PF3D7_1028400 (Ribosome production factor 2 homolog) in Plasmodium falciparum

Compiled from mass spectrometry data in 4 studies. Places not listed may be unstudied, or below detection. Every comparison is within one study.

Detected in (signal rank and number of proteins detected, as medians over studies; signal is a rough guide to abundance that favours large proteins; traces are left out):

gametocytes	rank 460 of 4300 (1 study)
asexual blood stage (Plasmodium falciparum with Homo sapiens)	rank 680 of 5900 (1 study)
cultured cells	rank 740 of 3800 (2 studies, 320 to 1200)
cultured cells (Plasmodium falciparum with Homo sapiens)	rank 1700 of 2500 (1 study)